## Protein OPG173 (OPG173) in Vaccinia virus

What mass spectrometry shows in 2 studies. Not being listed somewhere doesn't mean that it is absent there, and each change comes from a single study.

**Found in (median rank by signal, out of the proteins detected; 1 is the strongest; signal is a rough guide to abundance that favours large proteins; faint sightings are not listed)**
• HFFF-TERT fibroblasts (Homo sapiens with Vaccinia virus): no. 2700 of 7200 (1 study)

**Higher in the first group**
• human HFFF-TERT fibroblasts | vaccinia virus 4 h vs 18 h mock | 6.1x (n=3)
• human HFFF-TERT fibroblasts | vaccinia virus 6 h vs 18 h mock | 14x (n=3)
• human HFFF-TERT fibroblasts | vaccinia virus 8 h vs 18 h mock | 18x (n=3)
• human HFFF-TERT fibroblasts | vaccinia virus 12 h vs 18 h mock | 19x (n=3); this study has 2 more such comparisons
• human PANC-1 pancreatic carcinoma cells | vvDD-IL15 vaccinia virus infection vs mock | 4.9x (n=4)
• human PANC-1 pancreatic carcinoma cells | vvDD-IL2 vaccinia virus infection vs mock | 4.4x (n=4)

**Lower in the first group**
• human HFFF-TERT fibroblasts | MG132 (from 2 h after infection) vs no MG132, in vaccinia virus infection at 12 h | 1.4x (n=3)

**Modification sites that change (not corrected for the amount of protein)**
• S77 phosphorylation (Q80HU0): human PANC-1 pancreatic carcinoma cells | vvDD-IL2 vaccinia virus infection vs mock | 2x higher (n=4)
• T34 phosphorylation (Q80HU0): human PANC-1 pancreatic carcinoma cells | vvDD-IL2 vaccinia virus infection vs mock | 3.9x higher (n=4)